# Deoxymugineic acid

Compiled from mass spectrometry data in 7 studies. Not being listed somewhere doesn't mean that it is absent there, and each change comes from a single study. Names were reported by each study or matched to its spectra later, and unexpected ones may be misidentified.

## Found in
* feces (Homo sapiens); 1 study
* cecum (Mus musculus with Escherichia coli); 1 study
* cecum (Mus musculus); 1 study
* mid small intestine contents (Mus musculus); 1 study
* distal small intestine contents (Mus musculus); 1 study
* cecal contents (Mus musculus); 1 study
* colon contents (Mus musculus); 1 study
* mixed tissues (Oryza sativa); 1 study
* root (Sorghum bicolor); 1 study
* feces (microbial community with Ursus arctos); 1 study
* feces (microbial community with Homo sapiens); 1 study

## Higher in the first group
* amoxicillin vs vehicle [luminal contents of the cecum of C57BL/6 mice]: 8.4× (n=6)
* amoxicillin vs vehicle [luminal contents of the colon of C57BL/6 mice]: 6.4× (n=5)
* amoxicillin vs vehicle [luminal contents of the distal small intestine of C57BL/6 mice]: 5.6× (n=6)